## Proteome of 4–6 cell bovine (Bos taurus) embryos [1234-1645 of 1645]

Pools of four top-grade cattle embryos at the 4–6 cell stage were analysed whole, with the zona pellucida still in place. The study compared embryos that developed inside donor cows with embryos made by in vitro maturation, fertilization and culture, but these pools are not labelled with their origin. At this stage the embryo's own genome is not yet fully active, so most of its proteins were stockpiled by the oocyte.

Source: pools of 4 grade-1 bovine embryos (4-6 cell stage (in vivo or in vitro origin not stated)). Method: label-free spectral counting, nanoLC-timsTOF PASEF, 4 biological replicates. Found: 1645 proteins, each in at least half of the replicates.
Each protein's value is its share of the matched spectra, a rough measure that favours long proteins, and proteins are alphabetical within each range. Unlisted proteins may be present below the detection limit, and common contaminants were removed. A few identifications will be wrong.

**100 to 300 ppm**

| Symbol | Description |
| --- | --- |
| ABCB7 | ATP binding cassette subfamily B member 7 |
| AFDN | Afadin, adherens junction formation factor |
| AGFG1 | Arf-GAP domain and FG repeat-containing protein 1 |
| AHCTF1 | AT-hook containing transcription factor 1 |
| ALDH18A1 | Delta-1-pyrroline-5-carboxylate synthase |
| ANXA7 | Annexin A7 |
| AP1M2 | AP-1 complex subunit mu-2 |
| APCS | Serum amyloid P-component |
| API5 | Apoptosis inhibitor 5 |
| ARL6IP1 | ADP-ribosylation factor-like 6 interacting protein 1 |
| ARPC5L | Actin-related protein 2/3 complex subunit 5-like protein |
| ATOX1 | Copper transport protein ATOX1 |
| ATXN2L | Ataxin 2 like |
| BLVRA | Biliverdin reductase A |
| BRK1 | BRICK1 subunit of SCAR/WAVE actin nucleating complex |
| CENPE | Centromere protein E |
| CGN | Cingulin |
| CKAP2 | Cytoskeleton-associated protein 2 |
| CLYBL | CLYBL protein |
| COG3 | Component of oligomeric Golgi complex 3 |
| COMMD4 | COMM domain-containing protein 4 |
| COPS5 | COP9 signalosome subunit 5 |
| COPS7B | COP9 signalosome complex subunit 7b |
| COPS8 | COP9 signalosome complex subunit 8 |
| CPXM1 | Carboxypeptidase X, M14 family member 1 |
| CYBRD1 | Cytochrome b reductase 1 |
| DDB1 | DNA damage-binding protein 1 |
| DNAJB1 | DnaJ homolog subfamily B member 1 |
| DNAJC9 | DnaJ heat shock protein family (Hsp40) member C9 |
| DNM1L | Dynamin-1-like protein |
| DOCK5 | Dedicator of cytokinesis 5 |
| E1BMX8 | Ubiquitin-like domain-containing protein |
| ECH1 | Enoyl-CoA hydratase 1 |
| ECPAS | Ecm29 proteasome adaptor and scaffold |
| EHD4 | EH domain containing 4 |
| EIF3B | Eukaryotic translation initiation factor 3 subunit B |
| EIF3D | Eukaryotic translation initiation factor 3 subunit D |
| EIF3K | Eukaryotic translation initiation factor 3 subunit K |
| EIF3L | Eukaryotic translation initiation factor 3 subunit L |
| EIF5A | Eukaryotic translation initiation factor 5A-1 |
| EPN1 | Epsin 1 |
| ESYT2 | Extended synaptotagmin 2 |
| FDXR | NADPH:adrenodoxin oxidoreductase, mitochondrial |
| FN1 | Fibronectin |
| FUCA1 | Tissue alpha-L-fucosidase |
| GAPVD1 | GTPase-activating protein and VPS9 domain-containing protein 1 |
| GCN1 | GCN1 activator of EIF2AK4 |
| GCSH | Glycine cleavage system H protein, mitochondrial |
| GDI1 | Rab GDP dissociation inhibitor alpha |
| GLCE | D-glucuronyl C5-epimerase |
| GLYR1 | Cytokine-like nuclear factor N-PAC |
| GPAT4 | Glycerol-3-phosphate acyltransferase 4 |
| GPX3 | Glutathione peroxidase 3 |
| GSTM1 | Glutathione S-transferase Mu 1 |
| HIP1 | Huntingtin interacting protein 1 |
| HIP1R | Huntingtin interacting protein 1 related |
| HNRNPA1 | Heterogeneous nuclear ribonucleoprotein A1 |
| HNRNPM | Heterogeneous nuclear ribonucleoprotein M |
| HTRA2 | Serine protease HTRA2, mitochondrial |
| IGF2R | Cation-independent mannose-6-phosphate receptor |
| IKBKG | NF-kappa-B essential modulator |
| ISOC2 | Isochorismatase domain-containing protein 2 |
| JAGN1 | Protein jagunal homolog 1 |
| LANCL1 | Glutathione S-transferase LANCL1 |
| LEO1 | RNA polymerase-associated protein LEO1 |
| LOC100295712 | Tubulin alpha chain |
| LOC286871 | Uterine milk protein |
| LOC522128 | Ig-like domain-containing protein |
| M6PR | Cation-dependent mannose-6-phosphate receptor |
| MAPRE2 | Microtubule-associated protein RP/EB family member 2 |
| MECR | Enoyl-[acyl-carrier-protein] reductase, mitochondrial |
| MOGAT1 | 2-acylglycerol O-acyltransferase 1 |
| MOSPD2 | Uncharacterized protein |
| MPP7 | MAGUK p55 subfamily member 7 |
| MZT1 | Uncharacterized protein |
| NACA | Nascent polypeptide-associated complex subunit alpha |
| NEK9 | NIMA related kinase 9 |
| NGLY1 | N-glycanase 1 |
| NPNT | Nephronectin |
| NUP155 | Nucleoporin 155 |
| OCLN | Occludin |
| OSBPL9 | Oxysterol-binding protein |
| OTUB1 | Ubiquitin thioesterase |
| PABPC1 | Polyadenylate-binding protein 1 |
| PC | Pyruvate carboxylase, mitochondrial |
| PICALM | Phosphatidylinositol binding clathrin assembly protein |
| PITRM1 | Pitrilysin metalloproteinase 1 |
| POLM | DNA-directed DNA/RNA polymerase mu |
| PPP1CB | Serine/threonine-protein phosphatase PP1-beta catalytic subunit |
| PPP1R12A | Protein phosphatase 1 regulatory subunit |
| PRELP | Prolargin |
| PSMB5 | Proteasome subunit beta type-5 |
| PSMD5 | 26S proteasome non-ATPase regulatory subunit 5 |
| PSMD7 | 26S proteasome non-ATPase regulatory subunit 7 |
| PYM1 | Partner of Y14 and mago |
| Q1LZF3 | UPF0449 protein C19orf25 homolog |
| RAB24 | RAB24, member RAS oncogene family |
| RAB3IP | RAB3A interacting protein |
| RAI14 | Retinoic acid induced 14 |
| RARRES1 | Retinoic acid receptor responder (Tazarotene induced) 1 |
| RBBP4 | Histone-binding protein RBBP4 |
| REEP4 | Receptor expression-enhancing protein 4 |
| RMND1 | Required for meiotic nuclear division 1 homolog |
| RPL13A | Large ribosomal subunit protein uL13 |
| RPL27 | Large ribosomal subunit protein eL27 |
| RPS11 | Small ribosomal subunit protein uS17 |
| RPS16 | Small ribosomal subunit protein uS9 |
| RPS17 | 40S ribosomal protein S17 |
| RPS27L | Small ribosomal subunit protein eS27-like |
| SERPINB6 | Serpin B6 |
| SF3B1 | Splicing factor 3b subunit 1 |
| SHC1 | SHC-transforming protein 1 |
| SLC27A1 | Long-chain fatty acid transport protein 1 |
| SNAP91 | Synaptosome associated protein 91 |
| SNRPD3 | Small nuclear ribonucleoprotein Sm D3 |
| SQSTM1 | Sequestosome 1 |
| SRRM2 | Serine/arginine repetitive matrix 2 |
| SSB | Lupus La protein homolog |
| STAT3 | Signal transducer and activator of transcription |
| STX18 | Syntaxin-18 |
| TBC1D15 | TBC1 domain family member 15 |
| TBCA | Tubulin-specific chaperone A |
| TJP1 | Tight junction protein 1 |
| TMCC3 | Transmembrane and coiled-coil domain family 3 |
| TMED7 | TMED7 protein |
| TMEM168 | Transmembrane protein 168 |
| TMX3 | TMX3 protein |
| TTC1 | Tetratricopeptide repeat protein 1 |
| TXN | Thioredoxin |
| UBA6 | Ubiquitin like modifier activating enzyme 6 |
| VBP1 | Prefoldin subunit 3 |
| VKORC1 | Vitamin K epoxide reductase complex subunit 1 |
| VNN1 | Pantetheinase |
| VPS25 | Vacuolar protein-sorting-associated protein 25 |
| YIPF5 | Protein YIPF5 |

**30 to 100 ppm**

| Gene | Protein |
| --- | --- |
| A0A3Q1LRW4 | Uncharacterized protein |
| AADAT | Kynurenine/alpha-aminoadipate aminotransferase, mitochondrial |
| ABHD6 | Monoacylglycerol lipase ABHD6 |
| ABRAXAS2 | BRISC complex subunit Abraxas 2 |
| ACBD3 | Acyl-CoA binding domain containing 3 |
| ADSS2 | Adenylosuccinate synthetase isozyme 2 |
| ALAD | Delta-aminolevulinic acid dehydratase |
| ALDH9A1 | 4-trimethylaminobutyraldehyde dehydrogenase |
| ALG2 | GDP-Man:Man(1)GlcNAc(2)-PP-Dol alpha-1,3-mannosyltransferase |
| ANP32A/ANP32B | Acidic leucine-rich nuclear phosphoprotein 32 family member A |
| ANXA1 | Annexin A1 |
| AP2A1 | AP-2 complex subunit alpha |
| AP3M1 | AP-3 complex subunit mu-1 |
| AP3S1 | AP-3 complex subunit sigma-1 |
| ARFIP2 | Arfaptin-2 |
| ARL10 | ADP ribosylation factor like GTPase 10 |
| ARPC5 | Actin-related protein 2/3 complex subunit 5 |
| ATP6AP2 | Renin receptor |
| BAG2 | BAG family molecular chaperone regulator 2 |
| BAIAP2 | BAR/IMD domain-containing adapter protein 2 |
| BAIAP2L1 | BAR/IMD domain containing adaptor protein 2 like 1 |
| BCAR4 | Breast cancer anti-estrogen resistance 4 transcript variant 1 |
| BIN3 | Bridging integrator 3 |
| BSDC1 | BSD domain-containing protein 1 |
| CBR1 | Carbonyl reductase [NADPH] 1 |
| CCDC127 | CCDC127 protein |
| CDCA3 | Cell division cycle associated 3 |
| CELF1 | CUGBP Elav-like family member 1 |
| CEP55 | Centrosomal protein 55 |
| CERS2 | Ceramide synthase 2 |
| CHMP1A | Charged multivesicular body protein 1a |
| CHMP3 | Charged multivesicular body protein 3 |
| CHST14 | Carbohydrate sulfotransferase |
| CLCC1 | Chloride channel CLIC-like protein 1 |
| CLIP1 | CAP-Gly domain containing linker protein 1 |
| CLPB | Mitochondrial disaggregase |
| CMPK1 | UMP-CMP kinase |
| CMTR1 | Cap-specific mRNA (nucleoside-2'-O-)-methyltransferase 1 |
| CNDP1 | Carnosine dipeptidase 1 |
| CNOT1 | CCR4-NOT transcription complex subunit 1 |
| COA7 | Cytochrome c oxidase assembly factor 7 (putative) |
| COPS6 | COP9 signalosome complex subunit 6 |
| COQ6 | Ubiquinone biosynthesis monooxygenase COQ6, mitochondrial |
| CPNE3 | CPNE3 protein |
| CPT1A | Carnitine O-palmitoyltransferase |
| CSTB | Cystatin-B |
| CTH | Cystathionine gamma-lyase |
| CTSB | Cathepsin B |
| CTSD | Cathepsin D |
| CYRIB | CYFIP-related Rac1 interactor B |
| DAD1 | Dolichyl-diphosphooligosaccharide--protein glycosyltransferase subunit DAD1 |
| DCAKD | Dephospho-CoA kinase domain-containing protein |
| DCTN3 | Dynactin subunit 3 |
| DDAH1 | N(G),N(G)-dimethylarginine dimethylaminohydrolase 1 |
| DDRGK1 | DDRGK domain-containing protein 1 |
| DIABLO | Diablo homolog, mitochondrial |
| DIAPH1 | Uncharacterized protein |
| DMGDH | Dimethylglycine dehydrogenase |
| DNM2 | Dynamin-2 |
| DOCK11 | Dedicator of cytokinesis 11 |
| DPY30 | Protein dpy-30 homolog |
| DRG1 | Developmentally-regulated GTP-binding protein 1 |
| EIF1 | Eukaryotic translation initiation factor 1 |
| EIF1B | Eukaryotic translation initiation factor 1B |
| EIF3E | Eukaryotic translation initiation factor 3 subunit E |
| EIF3G | Eukaryotic translation initiation factor 3 subunit G |
| EIF3H | Eukaryotic translation initiation factor 3 subunit H |
| EIF4A2 | Eukaryotic initiation factor 4A-II |
| ENSEMBL:ENSBTAP00000007350 | (Bos taurus) similar to Complement C4-A precursor |
| ERO1A | ERO1-like protein alpha |
| ETF1 | Eukaryotic peptide chain release factor subunit 1 |
| F3 | Tissue factor |
| F6RJ01 | Trans-golgi network protein 2 |
| FAF2 | FAS-associated factor 2 |
| FLAD1 | FAD synthase |
| FLII | FLII actin remodeling protein |
| FMNL1 | Formin like 1 |
| FXYD6 | FXYD domain-containing ion transport regulator 6 |
| GCC2 | GRIP and coiled-coil domain containing 2 |
| GDF3 | TGF_BETA_2 domain-containing protein |
| GFUS | GDP-4-keto-6-deoxy-D-mannose-3,5-epimerase-4-reductase |
| GID8 | Glucose-induced degradation protein 8 homolog |
| GLMN | Glomulin, FKBP associated protein |
| GNA11 | Guanine nucleotide-binding protein subunit alpha-11 |
| GNPDA2 | Glucosamine-6-phosphate deaminase 2 |
| GOLGA7 | Golgin subfamily A member 7 |
| GOLPH3 | Golgi phosphoprotein 3 |
| GRSF1 | G-rich RNA sequence binding factor 1 |
| GSTA1 | Glutathione S-transferase A1 |
| HARS1 | Histidine--tRNA ligase, cytoplasmic |
| HARS2/HARS1 | Histidine--tRNA ligase, mitochondrial |
| HDHD2 | Haloacid dehalogenase-like hydrolase domain-containing protein 2 |
| HK2 | Hexokinase |
| HMGB2 | High mobility group protein B2 |
| HMGCL | Hydroxymethylglutaryl-CoA lyase, mitochondrial |
| HNRNPA2B1 | Heterogeneous nuclear ribonucleoproteins A2/B1 |
| HNRNPAB | Heterogeneous nuclear ribonucleoprotein A/B |
| HNRNPDL | Heterogeneous nuclear ribonucleoprotein D like |
| HNRNPH1 | Heterogeneous nuclear ribonucleoprotein H1 |
| HOOK3 | Protein Hook homolog 3 |
| HSCB | HscB mitochondrial iron-sulfur cluster cochaperone |
| HSDL1 | Inactive hydroxysteroid dehydrogenase-like protein 1 |
| HSDL2 | Hydroxysteroid dehydrogenase-like protein 2 |
| IBA57 | Iron-sulfur cluster assembly factor IBA57 |
| ISYNA1 | Inositol-3-phosphate synthase 1 |
| KIAA0319L | KIAA0319 like |
| KIF11 | Kinesin family member 11 |
| KIF13B | Kinesin family member 13B |
| KPNA1/KPNA6 | Importin subunit alpha-5 |
| LANCL2 | LANCL2 protein |
| LIG3 | DNA ligase |
| LOC101902561 | 60S ribosomal protein L21 |
| LOC784932 | SERPIN domain-containing protein |
| LPIN2 | Phosphatidate phosphatase |
| LRPAP1 | LDL receptor related protein associated protein 1 |
| LRRC47 | Leucine rich repeat containing 47 |
| LSM5 | U6 snRNA-associated Sm-like protein LSm5 |
| LYRM4 | LYR motif-containing protein 4 |
| MAP1S | Microtubule-associated protein 1S |
| MAP2K1 | MAP2K1 protein |
| MAPRE1 | Microtubule-associated protein RP/EB family member 1 |
| MCM2 | DNA replication licensing factor MCM2 |
| MCM5 | DNA replication licensing factor MCM5 |
| MFF | Mitochondrial fission factor |
| MGME1 | Mitochondrial genome maintenance exonuclease 1 |
| MIOS | Meiosis regulator for oocyte development |
| MON2 | Protein MON2 homolog |
| MPHOSPH9 | M-phase phosphoprotein 9 |
| MTPAP | Mitochondrial poly(A) polymerase |
| MTX2 | MTX2 protein |
| NAA30 | N-alpha-acetyltransferase 30, NatC catalytic subunit |
| NARS | Asparagine--tRNA ligase, cytoplasmic |
| NDUFA8 | NADH dehydrogenase [ubiquinone] 1 alpha subcomplex subunit 8 |
| NDUFB11 | NADH dehydrogenase [ubiquinone] 1 beta subcomplex subunit 11, mitochondrial |
| NDUFB5 | NADH dehydrogenase [ubiquinone] 1 beta subcomplex subunit 5, mitochondrial |
| NFXL1 | Nuclear transcription factor, X-box binding like 1 |
| NHERF1 | Na(+)/H(+) exchange regulatory cofactor NHE-RF1 |
| NPEPL1 | Aminopeptidase-like 1 |
| NRAS | NRAS protein |
| NRBP1 | Nuclear receptor binding protein 1 |
| NSDHL | Sterol-4-alpha-carboxylate 3-dehydrogenase, decarboxylating |
| NTPCR | Cancer-related nucleoside-triphosphatase homolog |
| NUMA1 | Nuclear mitotic apparatus protein 1 |
| NUP43 | NUP43 protein |
| NUP54 | Nucleoporin 54kDa |
| NUP62 | Nsp1_C domain-containing protein |
| NUP98 | Nuclear pore complex protein Nup96 |
| NUTF2 | Nuclear transport factor 2 |
| OVCH1 | Ovochymase 1 |
| OXSR1 | Non-specific serine/threonine protein kinase |
| PAM16 | Presequence translocase associated motor 16 |
| PDP1 | [Pyruvate dehydrogenase [acetyl-transferring]]-phosphatase 1, mitochondrial |
| PDXDC1 | Pyridoxal-dependent decarboxylase domain-containing protein 1 |
| PEX14 | Peroxin-14 |
| PFKL | ATP-dependent 6-phosphofructokinase, liver type |
| PGLS | 6-phosphogluconolactonase |
| PIGS | GPI-anchor transamidase component PIGS |
| PLBD2 | Putative phospholipase B-like 2 |
| PLIN3 | Perilipin |
| PLXNB2 | Plexin B2 |
| PNKP | Polynucleotide kinase 3'-phosphatase |
| POSTN | Periostin |
| PPA2 | Inorganic diphosphatase |
| PPM1G | Protein phosphatase 1G |
| PPP1CC | Serine/threonine-protein phosphatase PP1-gamma catalytic subunit |
| PPP2CA | Serine/threonine-protein phosphatase 2A catalytic subunit alpha isoform |
| PPP6R1 | Protein phosphatase 6 regulatory subunit 1 |
| PREB | Prolactin regulatory element binding |
| PRKAR2A | cAMP-dependent protein kinase type II-alpha regulatory subunit |
| PRKAR2B | cAMP-dependent protein kinase type II-beta regulatory subunit |
| PRMT1 | Protein arginine methyltransferase 1 |
| PROM2 | Prominin 2 |
| PRPF6 | Pre-mRNA-processing factor 6 |
| PSMA4 | Proteasome subunit alpha type-4 |
| PTBP1 | Polypyrimidine tract-binding protein 1 |
| PTGR2 | Prostaglandin reductase 2 |
| PTMA | Prothymosin alpha |
| PTPA | Serine/threonine-protein phosphatase 2A activator |
| Q05B55 | IGK protein |
| Q3ZBU5 | RRM domain-containing protein |
| RAB22A | RAB22A, member RAS oncogene family |
| RAB8B | Ras-related protein Rab-8B |
| RABL3 | Rab-like protein 3 |
| RALGAPA1 | Ral GTPase activating protein catalytic subunit alpha 1 |
| RANBP2 | E3 SUMO-protein ligase RanBP2 |
| RANGAP1 | Ran GTPase activating protein 1 |
| RAP2B | Ras-related protein Rap-2 |
| RASA1 | Ras GTPase-activating protein 1 |
| REEP2 | Receptor expression-enhancing protein 2 |
| RER1 | Protein RER1 |
| RHOA | Transforming protein RhoA |
| RINT1 | RAD50 interactor 1 |
| RNH1 | Ribonuclease inhibitor |
| RPL18A | Large ribosomal subunit protein eL20 |
| RPL29 | Large ribosomal subunit protein eL29 |
| RPL37A | Large ribosomal subunit protein eL43 |
| RPLP1 | Large ribosomal subunit protein P1 |
| RPS15A | Small ribosomal subunit protein uS8 |
| RPS26 | Small ribosomal subunit protein eS26 |
| RPS27 | Small ribosomal subunit protein eS27 |
| RPS4 | Small ribosomal subunit protein eS4 |
| RTCA | RNA 3'-terminal phosphate cyclase |
| SAFB2 | Scaffold attachment factor B2 |
| SAR1A | Small COPII coat GTPase SAR1A |
| SCG3 | Secretogranin-3 |
| SEC31B | SEC31 homolog B, COPII coat complex component |
| SEPTIN1 | Septin-1 |
| SEPTIN2 | Septin-2 |
| SERPINA3-3 | Serpin A3-3 |
| SFN | 14-3-3 protein sigma |
| SFPQ | Splicing factor proline and glutamine rich |
| SHCBP1 | SHC binding and spindle associated 1 |
| SHTN1 | Shootin-1 |
| SKA3 | SKA complex subunit 3 |
| SLAIN2 | SLAIN motif-containing protein 2 |
| SLC27A4 | Solute carrier family 27 (Fatty acid transporter), member 4 |
| SLC2A1 | Solute carrier family 2, facilitated glucose transporter member 1 |
| SMC1B | Structural maintenance of chromosomes protein |
| SMNDC1 | Survival of motor neuron-related-splicing factor 30 |
| SNX1/SNX2 | Sorting nexin-1 |
| SNX12 | Sorting nexin 12 |
| SNX8 | Sorting nexin-8 |
| SPCS1 | Signal peptidase complex subunit 1 |
| SPG7 | SPG7 matrix AAA peptidase subunit, paraplegin |
| SPR | Sepiapterin reductase |
| SPTLC1 | Serine palmitoyltransferase 1 |
| SRP54 | Signal recognition particle subunit SRP54 |
| SRP72 | Signal recognition particle subunit SRP72 |
| SRSF6 | Serine/arginine-rich splicing factor 6 |
| SSRP1 | FACT complex subunit SSRP1 |
| STAT1 | Signal transducer and activator of transcription |
| STBD1 | Starch binding domain 1 |
| STK31 | Uncharacterized protein |
| STMN1 | Stathmin |
| STT3A | Dolichyl-diphosphooligosaccharide--protein glycosyltransferase subunit STT3A |
| STX3 | Syntaxin 3 |
| STX5 | Syntaxin-5 |
| STXBP1 | Syntaxin-binding protein 1 |
| SUOX | Sulfite oxidase |
| SUPT16H | FACT complex subunit |
| TACSTD2 | Tumor associated calcium signal transducer 2 |
| TARS1 | Threonine--tRNA ligase 1, cytoplasmic |
| TGFBI | Transforming growth factor-beta-induced protein ig-h3 |
| THBS1 | Thrombospondin-1 |
| THEM6 | Protein THEM6 |
| TIGAR | Fructose-2,6-bisphosphatase TIGAR |
| TIMM17B | Mitochondrial import inner membrane translocase subunit Tim17-B |
| TM9SF4 | Transmembrane 9 superfamily member 4 |
| TMEM120A | Transmembrane protein 120A |
| TMEM120B | Transmembrane protein 120B |
| TMEM65 | Transmembrane protein 65 |
| TOMM6 | Mitochondrial import receptor subunit TOM6 homolog |
| TRAF3 | TNF receptor-associated factor |
| TRAPPC11 | Trafficking protein particle complex subunit 11 |
| TRAPPC3 | Trafficking protein particle complex subunit |
| TRIP12 | E3 ubiquitin-protein ligase TRIP12 |
| TTC37 | Tetratricopeptide repeat domain 37 |
| TUBG1/TUBG2 | Tubulin gamma-1 chain |
| TXNL1 | Thioredoxin like 1 |
| UBAP2L | UBAP2L protein |
| UBE2D2 | Ubiquitin-conjugating enzyme E2 D2 |
| UBE2N | Ubiquitin-conjugating enzyme E2 N |
| UBE2O | Ubiquitin conjugating enzyme E2 O |
| UBQLN1 | Ubiquilin 1 |
| UBXN6 | UBX domain-containing protein 6 |
| UQCRH | Cytochrome b-c1 complex subunit 6, mitochondrial |
| UQCRQ | Cytochrome b-c1 complex subunit 8 |
| VCL | Metavinculin |
| VPS26A | Vacuolar protein sorting-associated protein 26A |
| VPS33B | Vacuolar protein sorting-associated protein 33B |
| VPS37B | VPS37 C-terminal domain-containing protein |
| VPS37C | VPS37C subunit of ESCRT-I |
| WDR47 | WD repeat domain 47 |
| WDR48 | WD repeat-containing protein 48 |
| WDR5 | WD repeat-containing protein 5 |
| ZAN | Zonadhesin |
| ZC3H15 | Zinc finger CCCH domain-containing protein 15 |